Title: SLC38A10, Solute carrier family 38 member 10 in Bos taurus

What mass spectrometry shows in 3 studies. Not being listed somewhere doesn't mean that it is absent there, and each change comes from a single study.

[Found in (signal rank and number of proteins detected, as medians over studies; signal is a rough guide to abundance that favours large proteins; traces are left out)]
testis; rank 2000 of 4400 (1 study)
granulosa cells; rank 2600 of 4100 (1 study)
myoblasts; rank 3200 of 4800 (1 study)